HTATSF1 17S U2 SnRNP complex component HTATSF1, Homo sapiens [O43719] (entries 1 to 242 of 968)

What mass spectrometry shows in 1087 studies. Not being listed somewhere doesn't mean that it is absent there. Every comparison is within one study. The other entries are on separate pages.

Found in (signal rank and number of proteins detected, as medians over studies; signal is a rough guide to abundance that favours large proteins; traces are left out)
* iPSC-derived retinal pigment epithelium [no. 160 of 7600 (1 study)]
* KBM-7 cells [no. 230 of 7500 (1 study)]
* iPSC-derived neural cells [no. 260 of 8300 (1 study)]
* embryoid bodies [no. 250 of 7200 (1 study)]
* LM2 cells [no. 290 of 7400 (1 study)]
* NCI-H929 cells [no. 340 of 8500 (1 study)]
* iPSC-derived neuronal cells [no. 360 of 7600 (1 study)]
* GSC456 glioblastoma stem cells [no. 370 of 7000 (1 study)]
* MCF7 and T47D cells [no. 380 of 7400 (1 study)]
* NALM-6 cells [no. 400 of 8100 (1 study)]
* SNU-C5 cells (Homo sapiens with Escherichia coli) [no. 460 of 9100 (1 study)]
* SNU-C5 cells [no. 440 of 8000 (1 study)]
* mammary xenograft tumor (Homo sapiens with Mus musculus) [no. 450 of 8100 (1 study)]
* K029A cells [no. 410 of 6600 (1 study)]
* T2 cells [no. 360 of 4700 (1 study)]
* T-ALL cells [no. 390 of 4800 (2 studies, 350 to 430)]
* NCI-H1568 cells [no. 530 of 7200 (1 study)]
* foreskin fibroblasts [no. 560 of 7200 (1 study)]
* MOLT-4 cells [no. 520 of 5600 (2 studies, 460 to 570)]
* JJN-3 cells [no. 660 of 8400 (1 study)]
* renal proximal tubular epithelial cells [no. 650 of 7500 (1 study)]
* fibroblasts (Homo sapiens with Human betaherpesvirus 5) [no. 620 of 6900 (1 study)]
* OCI-Ly1 cells [no. 670 of 7900 (1 study)]
* LNCaP AI cells [no. 660 of 6700 (1 study)]
* renal proximal tubular epithelial cells (Homo sapiens with BK polyomavirus) [no. 700 of 7500 (1 study)]
* fibroblasts (Homo sapiens with Murine respirovirus) [no. 720 of 7300 (1 study)]
* CHME3 cells [no. 520 of 3800 (1 study)]
* KMS-34 cells [no. 580 of 4700 (1 study)]
* mammary epithelial and breast cancer cell lines [no. 570 of 4300 (1 study)]
* MEL202 R625G-DEG cells [no. 770 of 7900 (1 study)]
* MAST109 cells [no. 820 of 8700 (1 study)]
* pancreatic neuroendocrine neoplasm [no. 740 of 7000 (1 study)]
* neural stem cells [no. 830 of 8400 (2 studies, 740 to 920)]
* BT-549 cells [no. 700 of 5900 (4 studies, 330 to 1200)]
* KM12L4a cells [no. 690 of 5600 (1 study)]
* ovarian clear cell carcinoma cells [no. 720 of 6100 (1 study)]
* Jurkat cells [no. 700 of 5600 (19 studies, middle half 560 to 1100)]
* A549-ACE2 cells [no. 710 of 5700 (3 studies, 520 to 930)]
* U937 cells [no. 720 of 5800 (5 studies, 590 to 1100)]
* neural progenitor cells [no. 760 of 6500 (4 studies, 530 to 1400)]
* KG-1 cells [no. 750 of 6000 (1 study)]
* ML-2 cells [no. 740 of 5800 (1 study)]
* A549-ACE2 cells (Homo sapiens with Severe acute respiratory syndrome coronavirus 2) [no. 730 of 5700 (3 studies, 600 to 930)]
* HFFF2 cells (Homo sapiens with Human betaherpesvirus 5) [no. 800 of 6800 (1 study)]
* PL-21 cells [no. 750 of 5700 (1 study)]
* HaCaT cells (Homo sapiens with Human alphaherpesvirus 1) [no. 760 of 5800 (1 study)]
* TEX cells [no. 840 of 6800 (1 study)]
* EOL-1 cells [no. 790 of 5900 (1 study)]
* RS4;11 cells [no. 790 of 5800 (1 study)]
* RPMI-8226 cells [no. 830 of 6200 (2 studies, 560 to 1100)]
* HEK293A cells [no. 700 of 4400 (1 study)]
* colon cancer cells [no. 830 of 6100 (1 study)]
* Mast97 cells [no. 1000 of 8700 (1 study)]
* A549 cells (Homo sapiens with Simian adenovirus Y25 with Severe acute respiratory syndrome coronavirus 2) [no. 860 of 6400 (1 study)]
* stem cell-derived cerebral organoids [no. 810 of 5600 (1 study)]
* kidney tubular epithelial cells [no. 1000 of 9200 (1 study)]
* SKM-1 cells [no. 850 of 6000 (1 study)]
* PLB-985 cells [no. 840 of 5900 (1 study)]
* SIG-M5 cells [no. 850 of 5800 (1 study)]
* 1BR3-hTERT cells [no. 960 of 7400 (1 study)]
* A375R cells [no. 850 of 5600 (1 study)]
* urothelial cells [no. 980 of 7500 (1 study)]
* A549-hACE2 cells [no. 930 of 6700 (1 study)]
* KG-1a cells [no. 890 of 6000 (1 study)]
* KCNR cells [no. 1100 of 8700 (1 study)]
* urothelial cells (Homo sapiens with BK polyomavirus) [no. 1000 of 7500 (1 study)]
* B cells [no. 810 of 4900 (2 studies, 270 to 1300)]
* A549-hACE2 cells (Homo sapiens with Severe acute respiratory syndrome coronavirus 2) [no. 950 of 6700 (1 study)]
* Mono-Mac-6 cells [no. 910 of 6000 (1 study)]
* SW1990 cells [no. 990 of 7000 (1 study)]
* lymphoma cell lines [no. 1100 of 9100 (1 study)]
* CD8+ CAR-T cells [no. 960 of 6400 (1 study)]
* SNU-423 cells [no. 990 of 6600 (1 study)]
* double-positive cells [no. 930 of 5800 (1 study)]
* SD-1 cells [no. 940 of 5700 (1 study)]
* CD34+ hematopoietic stem/progenitor cells [no. 1000 of 7000 (1 study)]
* SCaBER cells [no. 920 of 5400 (1 study)]
* HAP1 cells [no. 1100 of 7000 (12 studies, middle half 920 to 1300)]
* HPAC cells [no. 990 of 6100 (1 study)]
* neurons [no. 960 of 5800 (1 study)]
* A549-ACE2 cells (Homo sapiens with Severe acute respiratory syndrome-related coronavirus) [no. 960 of 5700 (1 study)]
* HFFF-TERT fibroblasts (Homo sapiens with Human betaherpesvirus 5) [no. 1100 of 7000 (2 studies, 470 to 1700)]
* SET-2 cells [no. 990 of 5900 (1 study)]
* ME-1 cells [no. 990 of 5800 (1 study)]
* Kasumi-1 cells [no. 870 of 4500 (3 studies, 260 to 2100)]
* fibroblasts (Homo sapiens with human cytomegalovirus) [no. 1100 of 6600 (1 study)]
* SW620 cells [no. 1100 of 6700 (4 studies, 700 to 2000)]
* ALL-SIL cells [no. 750 of 3300 (1 study)]
* NB1 cells [no. 1200 of 8300 (2 studies, 210 to 2200)]
* BT-20 cells [no. 1000 of 6000 (2 studies, 510 to 1500)]
* MDA-MB-468 cells [no. 990 of 5600 (5 studies, 770 to 1100)]
* 293T cells (Homo sapiens with Severe acute respiratory syndrome coronavirus 2) [no. 1200 of 7600 (1 study)]
* peripheral blood AML blasts [no. 1000 of 5500 (1 study)]
* peripheral blood mononuclear cells [no. 1100 of 6100 (4 studies, 430 to 2400)]
* HEK293T cells (Homo sapiens with Human immunodeficiency virus 2) [no. 390 of 820 (1 study)]
* colorectal cancer organoids [no. 1100 of 6200 (3 studies, 660 to 1600)]
* HEK293T cells [no. 970 of 4900 (49 studies, middle half 730 to 1200)]
* memory T cells [no. 1000 of 5500 (1 study)]
* differentiated neural progenitor cells [no. 1100 of 5900 (1 study)]
* naive T cells [no. 1000 of 5400 (1 study)]
* U1 cells (Homo sapiens with Human immunodeficiency virus 1) [no. 1100 of 6400 (1 study)]
* cultured cancer cells [no. 1300 of 8300 (1 study)]
* testis [no. 1100 of 5700 (1 study)]
* H1792 cells [no. 760 of 2900 (1 study)]
* Ewing sarcoma xenograft tumors (Homo sapiens with Mus musculus) [no. 1100 of 5600 (1 study)]
* MM6 cells [no. 1100 of 5900 (1 study)]
* breast [no. 1100 of 5900 (1 study)]
* HK-2 cells (Homo sapiens with Severe acute respiratory syndrome coronavirus 2) [no. 960 of 4300 (1 study)]
* pancreatic β-like cell spheroids [no. 700 of 2400 (1 study)]
* Calu-3 cells (Homo sapiens with Severe acute respiratory syndrome coronavirus 2) [no. 1300 of 7400 (3 studies, 580 to 1700)]
* hESC-derived organoids [no. 1200 of 7200 (1 study)]
* N/TERT-1 keratinocytes [no. 1200 of 6900 (1 study)]
* leukemic stem/progenitor cells [no. 1300 of 7800 (1 study)]
* SEM cells [no. 1300 of 8100 (1 study)]
* mobilized peripheral blood CD34+ cells [no. 1400 of 8300 (1 study)]
* OCI-AML2 cells [no. 1100 of 5200 (2 studies, 790 to 1400)]
* telencephalic organoids [no. 1100 of 5900 (1 study)]
* iPSC-derived astrocytes (Homo sapiens with JC polyomavirus) [no. 1300 of 7600 (1 study)]
* peripheral blood leukocytes [no. 950 of 4100 (1 study)]
* OCI-AML5 cells [no. 1200 of 5900 (1 study)]
* WaGa cells (Homo sapiens with Merkel cell polyomavirus) [no. 970 of 4200 (1 study)]
* PeTa cells [no. 910 of 3700 (1 study)]
* astrocytes (Homo sapiens with Human immunodeficiency virus 1 with Severe acute respiratory syndrome coronavirus 2) [no. 1100 of 5600 (1 study)]
* LPS141 cells [no. 1200 of 6600 (1 study)]
* UT-7 cells [no. 1200 of 5900 (1 study)]
* KARPAS-45 cells [no. 880 of 3400 (1 study)]
* LM3 cells [no. 1100 of 5300 (1 study)]
* KYSE-270 cells [no. 1400 of 8300 (1 study)]
* RC-K8 cells [no. 1400 of 7800 (1 study)]
* vertebra bone marrow [no. 1100 of 5400 (1 study)]
* acute myeloid leukemia cells [no. 1000 of 4300 (1 study)]
* Huh7 cells (Homo sapiens with SARS coronavirus) [no. 1200 of 6500 (1 study)]
* LS180 cells [no. 1600 of 11000 (1 study)]
* KM12 cells [no. 1200 of 5500 (2 studies, 1100 to 1200)]
* P12-ICHIKAWA cells [no. 910 of 3300 (1 study)]
* Calu-3 cells [no. 1400 of 7400 (2 studies, 1100 to 1600)]
* OECM-1 cells [no. 1300 of 6700 (1 study)]
* HEL92.1.7 cells [no. 1200 of 5800 (1 study)]
* naive pluripotent stem cells [no. 1100 of 4300 (1 study)]
* HSB-2 cells [no. 930 of 3300 (1 study)]
* thymus [no. 900 of 3100 (1 study)]
* prostate cancer cells [no. 1400 of 7100 (3 studies, 1300 to 2000)]
* HCCLM3 cells [no. 1300 of 5800 (1 study)]
* TIG-3 cells [no. 1300 of 6700 (1 study)]
* A431 cells [no. 1500 of 7900 (3 studies, 1100 to 2900)]
* Panc-1 cells [no. 1300 of 5900 (7 studies, 530 to 2200)]
* neural retina [no. 480 of 810 (1 study)]
* astrocytes (Homo sapiens with Severe acute respiratory syndrome coronavirus 2) [no. 1300 of 5600 (1 study)]
* GAMG cells [no. 1400 of 7000 (2 studies, 1300 to 1500)]
* A549 cells (Homo sapiens with Influenza A virus) [no. 1400 of 7100 (4 studies, 680 to 1700)]
* A-498 cells [no. 1200 of 5300 (2 studies, 660 to 1800)]
* Flp-In T-REx 293 cells [no. 1600 of 8300 (1 study)]
* B-ALL cells [no. 740 of 1800 (1 study)]
* HEK293T cells (Homo sapiens with Severe acute respiratory syndrome coronavirus 2) [no. 1300 of 5200 (1 study)]
* MCF-7 cells [no. 1200 of 4600 (31 studies, middle half 860 to 1500)]
* Huh7 cells (Homo sapiens with MERS coronavirus) [no. 1400 of 6900 (1 study)]
* Hep3B2.1-7 cells [no. 1400 of 6600 (1 study)]
* retinal pigment epithelium [no. 1500 of 7100 (1 study)]
* SF188 cells [no. 910 of 2800 (1 study)]
* Flp-In 293 cells [no. 1500 of 7700 (1 study)]
* CCRF-CEM cells [no. 1100 of 3600 (1 study)]
* HEK293T cells (Homo sapiens with Human immunodeficiency virus 1) [no. 490 of 800 (1 study)]
* HEK293 Flp-In cells [no. 1600 of 8400 (1 study)]
* NCI-H1975 cells [no. 1300 of 5500 (2 studies, 1100 to 1500)]
* tumor [no. 1400 of 6200 (1 study)]
* SK-N-SH cells (Homo sapiens with Severe acute respiratory syndrome coronavirus 2) [no. 1200 of 4600 (1 study)]
* ABC-1 cells [no. 1000 of 3300 (1 study)]
* T cells [no. 1100 of 3700 (7 studies, 170 to 1500)]
* 143B cells [no. 1200 of 4500 (1 study)]
* CD4+CCR6+ T cells [no. 1300 of 5000 (1 study)]
* A549 cells [no. 1400 of 6400 (25 studies, middle half 920 to 1700)]
* induced pluripotent stem cells [no. 1500 of 7200 (19 studies, middle half 1400 to 1800)]
* HSC-6 cells [no. 1000 of 3200 (1 study)]
* trophectoderm-like cells [no. 1700 of 8600 (1 study)]
* Ewing sarcoma cells [no. 1500 of 7300 (1 study)]
* embryonic stem cells [no. 1500 of 7100 (6 studies, 110 to 4000)]
* MFM223 and MDA-MB-231 cells [no. 1500 of 6900 (1 study)]
* iPSC-derived cardiac cells [no. 1500 of 6800 (1 study)]
* SK-MEL-28 cells [no. 1900 of 11000 (1 study)]
* SW480 cells [no. 1500 of 6900 (7 studies, 810 to 3700)]
* GP2d cells [no. 1400 of 6200 (1 study)]
* pelvis bone marrow [no. 1400 of 5500 (1 study)]
* gastric cancer cell lines [no. 1600 of 7500 (1 study)]
* DAOY cells [no. 1500 of 7000 (1 study)]
* MM.1S cells [no. 1400 of 5600 (8 studies, middle half 760 to 1700)]
* QBI-293 cells [no. 1500 of 7000 (1 study)]
* stem cell-derived cardiomyocyte aggregates [no. 1200 of 4000 (1 study)]
* 293T cells [no. 1400 of 5400 (2 studies, 1200 to 1500)]
* A549 cells (Homo sapiens with Human adenovirus C serotype 5) [no. 1400 of 5600 (1 study)]
* RKO cells [no. 1400 of 5600 (8 studies, middle half 1100 to 2000)]
* VM-Cub-1 cells [no. 910 of 2400 (1 study)]
* KM12C cells [no. 1500 of 6800 (1 study)]
* HFFF-TERT fibroblasts [no. 1600 of 6900 (2 studies, 890 to 2200)]
* CD4+ CAR-T cells [no. 1300 of 5100 (1 study)]
* H441 cells [no. 1600 of 7600 (3 studies, 1200 to 2200)]
* AsPC-1 cells [no. 1200 of 4000 (3 studies, 730 to 1400)]
* HaCaT cells [no. 1300 of 4900 (6 studies, 720 to 2100)]
* SH-SY5Y cells [no. 1600 of 7300 (14 studies, middle half 1100 to 2100)]
* CHP-212 cells [no. 830 of 1900 (1 study)]
* RERF-LC-KJ cells [no. 1100 of 3300 (1 study)]
* chronic lymphocytic leukemia cells [no. 1200 of 4000 (2 studies, 1100 to 1400)]
* A549 cells (Homo sapiens with Severe acute respiratory syndrome coronavirus 2) [no. 1300 of 4500 (3 studies, 740 to 1900)]
* SUP-T1 cells [no. 1100 of 3100 (1 study)]
* T-REx-293 cells [no. 1600 of 7100 (2 studies, 1600 to 1700)]
* mesangial cells [no. 1600 of 6800 (1 study)]
* PANC-1 and stellate cell co-culture [no. 900 of 2200 (1 study)]
* iPSC-derived podocytes [no. 1100 of 3400 (1 study)]
* dentate gyrus [no. 1400 of 4900 (1 study)]
* LUHMES cells [no. 1300 of 4700 (2 studies, 740 to 1900)]
* CD4+ T cells [no. 1400 of 5200 (4 studies, 1200 to 3900)]
* HEK293 cells [no. 1500 of 6000 (46 studies, middle half 1100 to 1800)]
* SW480 and SW620 cells [no. 1200 of 3700 (1 study)]
* T47D cells [no. 1500 of 5600 (5 studies, 1300 to 2600)]
* LS174T cells [no. 1300 of 4700 (2 studies, 1300 to 1400)]
* osteosarcoma cells [no. 1600 of 7100 (1 study)]
* synovial membrane [no. 1600 of 7000 (1 study)]
* CD8+ T cell clones [no. 1100 of 2800 (1 study)]
* HFFF-TERT fibroblasts (Homo sapiens with Vaccinia virus) [no. 1600 of 6900 (2 studies, 1000 to 2300)]
* HCT116 cells [no. 1400 of 5300 (33 studies, middle half 1300 to 1700)]
* glioma stem cells [no. 1700 of 7000 (3 studies, 1500 to 2100)]
* HFFF2 cells [no. 1600 of 6700 (1 study)]
* LOUCY cells [no. 1200 of 3600 (1 study)]
* BeWo b30 cells [no. 1300 of 4000 (1 study)]
* glioblastoma cells [no. 1600 of 6400 (5 studies, 630 to 3600)]
* SGBS preadipocytes [no. 1000 of 2600 (1 study)]
* OE33 cells [no. 1400 of 4600 (2 studies, 1100 to 1600)]
* induced neurons [no. 1700 of 6700 (4 studies, 490 to 2800)]
* HMC3 cells [no. 1800 of 8100 (2 studies, 1300 to 2300)]
* VCaP cells [no. 1600 of 6300 (2 studies, 1200 to 2000)]
* H9 embryonic stem cells [no. 1400 of 4600 (1 study)]
* MOLT-16 cells [no. 1200 of 3400 (1 study)]
* MNT-1 cells [no. 1500 of 5800 (2 studies, 1300 to 1800)]
* iPSC-derived cardiomyocyte differentiation culture [no. 1300 of 4400 (1 study)]
* bone marrow plasma cells [no. 1400 of 4400 (2 studies, 1000 to 1700)]
* cardiac organoids [no. 1500 of 5200 (2 studies, 1300 to 1700)]
* AML cells [no. 1600 of 5800 (4 studies, 390 to 2500)]
* HCT-15 cells [no. 1600 of 5900 (2 studies, 1300 to 1900)]
* Huh7 cells [no. 1800 of 7200 (11 studies, middle half 1400 to 2600)]
* KM12SM cells [no. 1700 of 6700 (1 study)]
* MIA PaCa-2 cells [no. 1600 of 6100 (8 studies, middle half 1100 to 1900)]
* Huh7 xenograft tumor (Homo sapiens with Mus musculus) [no. 1400 of 4400 (1 study)]
* K562 cells [no. 1600 of 5900 (23 studies, middle half 840 to 2000)]